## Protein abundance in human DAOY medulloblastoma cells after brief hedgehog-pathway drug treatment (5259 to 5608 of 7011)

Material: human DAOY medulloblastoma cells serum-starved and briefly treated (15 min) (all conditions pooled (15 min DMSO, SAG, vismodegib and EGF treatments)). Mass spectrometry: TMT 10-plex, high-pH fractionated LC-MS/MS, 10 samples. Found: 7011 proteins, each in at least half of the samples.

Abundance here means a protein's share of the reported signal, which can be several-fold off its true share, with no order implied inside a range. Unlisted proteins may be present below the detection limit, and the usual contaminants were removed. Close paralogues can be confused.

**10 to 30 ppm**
gene	protein_name
ABCB1	ATP-dependent translocase ABCB1
ABCB6	ATP-binding cassette sub-family B member 6
ABITRAM	Protein Abitram
ABL2	Tyrosine-protein kinase ABL2
AKAP1	A-kinase anchor protein 1, mitochondrial
AKAP11	A-kinase anchor protein 11
AKAP17A	A-kinase anchor protein 17A
ALG13	UDP-N-acetylglucosamine transferase subunit ALG13
ALKBH6	Probable RNA/DNA demethylase ALKBH6
ANK1	Ankyrin-1
ANKRD44	Serine/threonine-protein phosphatase 6 regulatory ankyrin repeat subunit B
ANKZF1	tRNA endonuclease ANKZF1
ANO10	Anoctamin-10
AP1G2	AP-1 complex subunit gamma-like 2
AP3M2	AP-3 complex subunit mu-2
APC	Adenomatous polyposis coli protein
APH1A	Gamma-secretase subunit APH-1A
ARHGEF17	Rho guanine nucleotide exchange factor 17
ARL6IP6	ADP-ribosylation factor-like protein 6-interacting protein 6
ATF2	Cyclic AMP-dependent transcription factor ATF-2
ATF7	Cyclic AMP-dependent transcription factor ATF-7
ATG13	Autophagy-related protein 13
ATL1	Atlastin-1
AUH	Methylglutaconyl-CoA hydratase, mitochondrial
BCOR	BCL-6 corepressor
BCORL1	BCL-6 corepressor-like protein 1
BEND3	BEN domain-containing protein 3
BLTP2	Bridge-like lipid transfer protein family member 2
BORCS5	BLOC-1-related complex subunit 5
BRD1	Bromodomain-containing protein 1
BRWD1	Bromodomain and WD repeat-containing protein 1
BST1	ADP-ribosyl cyclase/cyclic ADP-ribose hydrolase 2
BST2	Bone marrow stromal antigen 2
C19orf47	Uncharacterized protein C19orf47
C1GALT1	Glycoprotein-N-acetylgalactosamine 3-beta-galactosyltransferase 1
C7orf25	UPF0415 protein C7orf25
CADM3	Cell adhesion molecule 3
CADPS2	Calcium-dependent secretion activator 2
CALB2	Calretinin
CAPN5	Calpain-5
CAPS	Calcyphosin
CBLL1	E3 ubiquitin-protein ligase Hakai
CCHCR1	Coiled-coil alpha-helical rod protein 1
CCKAR	Cholecystokinin receptor type A
CCPG1	Cell cycle progression protein 1
CD38	ADP-ribosyl cyclase/cyclic ADP-ribose hydrolase 1
CD70	CD70 antigen
CDC42EP1	Cdc42 effector protein 1
CDK4	Cyclin-dependent kinase 4
CENATAC	Centrosomal AT-AC splicing factor
CEP44	Centrosomal protein of 44 kDa
CEP78	Centrosomal protein of 78 kDa
CFAP20	Cilia- and flagella-associated protein 20
CHDH	Choline dehydrogenase, mitochondrial
CHEK1	Serine/threonine-protein kinase Chk1
CNOT6L	CCR4-NOT transcription complex subunit 6-like
COMMD8	COMM domain-containing protein 8
COQ5	2-methoxy-6-polyprenyl-1,4-benzoquinol methylase, mitochondrial
COQ7	NADPH-dependent 3-demethoxyubiquinone 3-hydroxylase, mitochondrial
CPTP	Ceramide-1-phosphate transfer protein
CRACD	Capping protein-inhibiting regulator of actin dynamics
CREB1	Cyclic AMP-responsive element-binding protein 1
CTIF	CBP80/20-dependent translation initiation factor
CTSF	Cathepsin F
CTSH	Pro-cathepsin H
CYB561D2	Transmembrane reductase CYB561D2
CYB5R4	Cytochrome b5 reductase 4
DAPK1	Death-associated protein kinase 1
DCAF10	DDB1- and CUL4-associated factor 10
DCBLD2	Discoidin, CUB and LCCL domain-containing protein 2
DCK	Deoxycytidine kinase
DCLK2	Serine/threonine-protein kinase DCLK2
DCP1A	mRNA-decapping enzyme 1A
DCP2	m7GpppN-mRNA hydrolase
DCTD	Deoxycytidylate deaminase
DECR2	Peroxisomal 2,4-dienoyl-CoA reductase [(3E)-enoyl-CoA-producing]
DERL1	Derlin-1
DHDDS	Dehydrodolichyl diphosphate synthase complex subunit DHDDS
DHRS3	Short-chain dehydrogenase/reductase 3
DHX33	ATP-dependent RNA helicase DHX33
DNAJC16	DnaJ homolog subfamily C member 16
DNAJC21	DnaJ homolog subfamily C member 21
DNMBP	Dynamin-binding protein
DOCK5	Dedicator of cytokinesis protein 5
DOCK8	Dedicator of cytokinesis protein 8
DOCK9	Dedicator of cytokinesis protein 9
DOHH	Deoxyhypusine hydroxylase
DUSP11	RNA/RNP complex-1-interacting phosphatase
DUSP22	Dual specificity protein phosphatase 22
ECT2	Protein ECT2
EED	Polycomb protein EED
EEIG2	EEIG family member 2
EFNB2	Ephrin-B2
EHD3	EH domain-containing protein 3
EIF1AD	Probable RNA-binding protein EIF1AD
EIF2AK3	Eukaryotic translation initiation factor 2-alpha kinase 3
EIF3C	Eukaryotic translation initiation factor 3 subunit C
EIF4E2	Eukaryotic translation initiation factor 4E type 2
ELK4	ETS domain-containing protein Elk-4
ELL	RNA polymerase II elongation factor ELL
EMB	Embigin
EMC4	ER membrane protein complex subunit 4
ENOSF1	Mitochondrial enolase superfamily member 1
ENOX2	Ecto-NOX disulfide-thiol exchanger 2
EPN2	Epsin-2
EPPK1	Epiplakin
ERBB2	Receptor tyrosine-protein kinase erbB-2
ERCC8	DNA excision repair protein ERCC-8
ETNK1	Ethanolamine kinase 1
FAM117B	Protein FAM117B
FAM76A	Protein FAM76A
FASTKD2	FAST kinase domain-containing protein 2, mitochondrial
FCHSD2	F-BAR and double SH3 domains protein 2
FDFT1	Squalene synthase
FITM2	Acyl-coenzyme A diphosphatase FITM2
FLCN	Folliculin
FMO3	Flavin-containing monooxygenase 3
GABARAPL2	Gamma-aminobutyric acid receptor-associated protein-like 2
GDAP2	Ganglioside-induced differentiation-associated protein 2
GINS4	DNA replication complex GINS protein SLD5
GMPR	GMP reductase 1
GNL3L	Guanine nucleotide-binding protein-like 3-like protein
GNPTG	N-acetylglucosamine-1-phosphotransferase subunit gamma
GPATCH2L	G patch domain-containing protein 2-like
GRB10	Growth factor receptor-bound protein 10
GTF2H3	General transcription factor IIH subunit 3
GUF1	Translation factor GUF1, mitochondrial
HAUS6	HAUS augmin-like complex subunit 6
HAUS7	HAUS augmin-like complex subunit 7
HEATR5B	HEAT repeat-containing protein 5B
HLA-B	HLA class I histocompatibility antigen, B alpha chain
HMG20B	SWI/SNF-related matrix-associated actin-dependent regulator of chromatin subfamily E member 1-related
HOXC10	Homeobox protein Hox-C10
HSD17B7	3-keto-steroid reductase/17-beta-hydroxysteroid dehydrogenase 7
IBTK	Inhibitor of Bruton tyrosine kinase
ICE1	Little elongation complex subunit 1
ICE2	Little elongation complex subunit 2
IFT46	Intraflagellar transport protein 46 homolog
IFT57	Intraflagellar transport protein 57 homolog
IFT80	Intraflagellar transport protein 80 homolog
IL1RAP	Interleukin-1 receptor accessory protein
INO80	Chromatin-remodeling ATPase INO80
INPP5B	Type II inositol 1,4,5-trisphosphate 5-phosphatase
INTS6	Integrator complex subunit 6
IQSEC2	IQ motif and SEC7 domain-containing protein 2
ITCH	E3 ubiquitin-protein ligase Itchy homolog
ITGA4	Integrin alpha-4
ITGB8	Integrin beta-8
ITM2C	Integral membrane protein 2C
JMJD1C	Probable JmjC domain-containing histone demethylation protein 2C
JUND	Transcription factor JunD
KANSL2	KAT8 regulatory NSL complex subunit 2
KHNYN	Protein KHNYN
KIAA1671	Uncharacterized protein KIAA1671
KIDINS220	Kinase D-interacting substrate of 220 kDa
KIF21A	Kinesin-like protein KIF21A
KIFAP3	Kinesin-associated protein 3
KMT2D	Histone-lysine N-methyltransferase 2D
KNL1	Outer kinetochore KNL1 complex subunit KNL1
KPNA3	Importin subunit alpha-4
KRIT1	Krev interaction trapped protein 1
LATS1	Serine/threonine-protein kinase LATS1
LGALS8	Galectin-8
LGR4	Leucine-rich repeat-containing G-protein coupled receptor 4
LRCH1	Leucine-rich repeat and calponin homology domain-containing protein 1
LRCH4	Leucine-rich repeat and calponin homology domain-containing protein 4
LRRC8A	Volume-regulated anion channel subunit LRRC8A
LSR	Lipolysis-stimulated lipoprotein receptor
LTBP3	Latent-transforming growth factor beta-binding protein 3
LTBP4	Latent-transforming growth factor beta-binding protein 4
LYN	Tyrosine-protein kinase Lyn
MACIR	Macrophage immunometabolism regulator
MAFG	Transcription factor MafG
MAPRE2	Microtubule-associated protein RP/EB family member 2
MARK1	Serine/threonine-protein kinase MARK1
MARK3	MAP/microtubule affinity-regulating kinase 3
MAT1A	S-adenosylmethionine synthase isoform type-1
MECOM	Histone-lysine N-methyltransferase MECOM
MED15	Mediator of RNA polymerase II transcription subunit 15
MED25	Mediator of RNA polymerase II transcription subunit 25
MEGF8	Multiple epidermal growth factor-like domains protein 8
MEIS1	Homeobox protein Meis1
METTL26	Methyltransferase-like 26
MICU2	Calcium uptake protein 2, mitochondrial
MINK1	Misshapen-like kinase 1
MIS12	Protein MIS12 homolog
MMGT1	ER membrane protein complex subunit 5
MNAT1	CDK-activating kinase assembly factor MAT1
MPP1	55 kDa erythrocyte membrane protein
MPP7	MAGUK p55 subfamily member 7
MRPL23	Large ribosomal subunit protein uL23m
MRPL48	Large ribosomal subunit protein mL48
MSI2	RNA-binding protein Musashi homolog 2
MSTO1	Protein misato homolog 1
MTARC1	Mitochondrial amidoxime-reducing component 1
MTF2	Metal-response element-binding transcription factor 2
MTMR10	Myotubularin-related protein 10
MVB12A	Multivesicular body subunit 12A
MVB12B	Multivesicular body subunit 12B
NAF1	H/ACA ribonucleoprotein complex non-core subunit NAF1
NCOA7	Nuclear receptor coactivator 7
NDUFA6	NADH dehydrogenase [ubiquinone] 1 alpha subcomplex subunit 6
NECTIN1	Nectin-1
NEDD4L	E3 ubiquitin-protein ligase NEDD4-like
NEK1	Serine/threonine-protein kinase Nek1
NISCH	Nischarin
NR2C2	Nuclear receptor subfamily 2 group C member 2
NRBP1	Nuclear receptor-binding protein
NSD1	Histone-lysine N-methyltransferase, H3 lysine-36 specific
NT5DC2	5'-nucleotidase domain-containing protein 2
NT5DC3	5'-nucleotidase domain-containing protein 3
NUDT12	NAD-capped RNA hydrolase NUDT12
OGFOD2	2-oxoglutarate and iron-dependent oxygenase domain-containing protein 2
PAM	Peptidyl-glycine alpha-amidating monooxygenase
PAN2	PAN2-PAN3 deadenylation complex catalytic subunit PAN2
PAXIP1	PAX-interacting protein 1
PCDHGC3	Protocadherin gamma-C3
PCID2	PCI domain-containing protein 2
PDCL	Phosducin-like protein
PDE3B	cGMP-inhibited 3',5'-cyclic phosphodiesterase 3B
PDSS2	All trans-polyprenyl-diphosphate synthase PDSS2
PEAK1	Inactive tyrosine-protein kinase PEAK1
PEX10	Peroxisome biogenesis factor 10
PEX16	Peroxisomal membrane protein PEX16
PEX26	Peroxisome assembly protein 26
PEX6	Peroxisomal ATPase PEX6
PHKA2	Phosphorylase b kinase regulatory subunit alpha, liver isoform
PKP4	Plakophilin-4
PLA2G15	Lysosomal phospholipase A and acyltransferase
POLR1D	DNA-directed RNA polymerases I and III subunit RPAC2
POM121C	Nuclear envelope pore membrane protein POM 121C
PPP1R11	E3 ubiquitin-protein ligase PPP1R11
PPP1R13B	Apoptosis-stimulating of p53 protein 1
PPP2R5A	Serine/threonine-protein phosphatase 2A 56 kDa regulatory subunit alpha isoform
PPP4R3B	Serine/threonine-protein phosphatase 4 regulatory subunit 3B
PRPS2	Ribose-phosphate pyrophosphokinase 2
PRUNE1	Exopolyphosphatase PRUNE1
PTAR1	Protein prenyltransferase alpha subunit repeat-containing protein 1
PTGIS	Prostacyclin synthase
PTPRS	Receptor-type tyrosine-protein phosphatase S
PTTG1	Securin
PUS10	tRNA pseudouridine synthase Pus10
PWWP2A	PWWP domain-containing protein 2A
R3HDM1	R3H domain-containing protein 1
RAB11FIP1	Rab11 family-interacting protein 1
RAB28	Ras-related protein Rab-28
RANBP6	Ran-binding protein 6
RANBP9	Ran-binding protein 9
RASAL2	Ras GTPase-activating protein nGAP
RBCK1	RanBP-type and C3HC4-type zinc finger-containing protein 1
RBPJ	Recombining binding protein suppressor of hairless
REEP4	Receptor expression-enhancing protein 4
REPIN1	DNA-binding protein REPIN1
RFT1	Man(5)GlcNAc(2)-PP-dolichol translocation protein RFT1
RGL2	Ral guanine nucleotide dissociation stimulator-like 2
RIN1	Ras and Rab interactor 1
RIN3	Ras and Rab interactor 3
RIOK3	Serine/threonine-protein kinase RIO3
RIOX2	Ribosomal oxygenase 2
RMI1	RecQ-mediated genome instability protein 1
RMND1	Required for meiotic nuclear division protein 1 homolog
RNASET2	Ribonuclease T2
RNF126	E3 ubiquitin-protein ligase RNF126
RNF181	E3 ubiquitin-protein ligase RNF181
RNF34	E3 ubiquitin-protein ligase RNF34
RNPC3	RNA-binding region-containing protein 3
ROMO1	Reactive oxygen species modulator 1
RPL22L1	Ribosomal protein eL22-like
RPTOR	Regulatory-associated protein of mTOR
RSBN1L	Lysine-specific demethylase RSBN1L
RSPRY1	RING finger and SPRY domain-containing protein 1
RUNX2	Runt-related transcription factor 2
SAMD9L	Sterile alpha motif domain-containing protein 9-like
SCML2	Sex comb on midleg-like protein 2
SEC11C	Signal peptidase complex catalytic subunit SEC11C
SEC14L1	SEC14-like protein 1
SELENBP1	Methanethiol oxidase
SELENOO	Protein adenylyltransferase SelO, mitochondrial
SEPSECS	O-phosphoseryl-tRNA(Sec) selenium transferase
SETMAR	Histone-lysine N-methyltransferase SETMAR
SFXN5	Sideroflexin-5
SH2D4A	SH2 domain-containing protein 4A
SHARPIN	Sharpin
SLC5A3	Sodium/myo-inositol cotransporter
SLC9A1	Sodium/hydrogen exchanger 1
SMPD1	Sphingomyelin phosphodiesterase
SMPDL3A	Cyclic GMP-AMP phosphodiesterase SMPDL3A
SNRNP27	U4/U6.U5 small nuclear ribonucleoprotein 27 kDa protein
SNX24	Sorting nexin-24
SORBS1	Sorbin and SH3 domain-containing protein 1
SPAG1	Sperm-associated antigen 1
ST7	Suppressor of tumorigenicity 7 protein
STEAP3	Metalloreductase STEAP3
STK4	Serine/threonine-protein kinase 4
STX8	Syntaxin-8
SUGCT	Succinyl-CoA:glutarate CoA-transferase
SYTL4	Synaptotagmin-like protein 4
TAF6L	TAF6-like RNA polymerase II p300/CBP-associated factor-associated factor 65 kDa subunit 6L
TAPT1	Transmembrane anterior posterior transformation protein 1 homolog
TBCK	TBC domain-containing protein kinase-like protein
TCP11L1	T-complex protein 11-like protein 1
TEX30	Testis-expressed protein 30
TFE3	Transcription factor E3
TGFB1	Transforming growth factor beta-1 proprotein
TGFBRAP1	Transforming growth factor-beta receptor-associated protein 1
TGIF2	Homeobox protein TGIF2
TIMM17B	Mitochondrial import inner membrane translocase subunit Tim17-B
TMBIM6	Bax inhibitor 1
TMEM160	Transmembrane protein 160
TMEM231	Transmembrane protein 231
TMEM63B	Mechanosensitive cation channel TMEM63B
TMSB4X	Thymosin beta-4
TP63	Tumor protein 63
TRAF3IP2	E3 ubiquitin ligase TRAF3IP2
TRAM1	Translocating chain-associated membrane protein 1
TRAPPC1	Trafficking protein particle complex subunit 1
TRMT61B	tRNA (adenine(58)-N(1))-methyltransferase, mitochondrial
TTC7A	Tetratricopeptide repeat protein 7A
TUBB8	Tubulin beta-8 chain
TUBGCP4	Gamma-tubulin complex component 4
TXNRD3	Thioredoxin reductase 3
TYMS	Thymidylate synthase
UBQLN1	Ubiquilin-1
UBQLN2	Ubiquilin-2
UBR1	E3 ubiquitin-protein ligase UBR1
UHRF1	E3 ubiquitin-protein ligase UHRF1
ULK3	Serine/threonine-protein kinase ULK3
USP25	Ubiquitin carboxyl-terminal hydrolase 25
USP40	Ubiquitin carboxyl-terminal hydrolase 40
UVRAG	UV radiation resistance-associated gene protein
VGLL4	Transcription cofactor vestigial-like protein 4
VHL	von Hippel-Lindau disease tumor suppressor
VRK2	Serine/threonine-protein kinase VRK2
VSNL1	Visinin-like protein 1
VTI1A	Vesicle transport through interaction with t-SNAREs homolog 1A
WASF3	Actin-binding protein WASF3
WDR13	WD repeat-containing protein 13
WDR45B	WD repeat domain phosphoinositide-interacting protein 3
WDR54	WD repeat-containing protein 54
WDR6	tRNA (34-2'-O)-methyltransferase regulator WDR6
WDR83	WD repeat domain-containing protein 83
WNK3	Serine/threonine-protein kinase WNK3
XIAP	E3 ubiquitin-protein ligase XIAP
XYLB	Xylulose kinase
YIPF6	Protein YIPF6
ZCCHC17	Zinc finger CCHC domain-containing protein 17
ZNF358	Zinc finger protein 358
ZNF532	Zinc finger protein 532
ZNF703	Zinc finger protein 703
ZNF865	Zinc finger protein 865